## Drosophila melanogaster Uncharacterized protein, isoform A (Dmel\CG11180) [A1ZBW6]

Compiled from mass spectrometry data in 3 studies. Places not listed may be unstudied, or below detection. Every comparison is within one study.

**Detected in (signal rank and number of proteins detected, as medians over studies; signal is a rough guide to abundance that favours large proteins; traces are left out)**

• larva [#3300 of 5000 (1 study)]

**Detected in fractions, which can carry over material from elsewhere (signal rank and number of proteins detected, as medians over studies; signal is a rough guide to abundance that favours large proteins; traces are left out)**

• L2-4 cells, final pellet [#980 of 3300 (1 study)]

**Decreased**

• P. entomophila infection (16 h) vs uninfected [dissected guts of adult female Drosophila melanogaster]: 1.6x (n=5)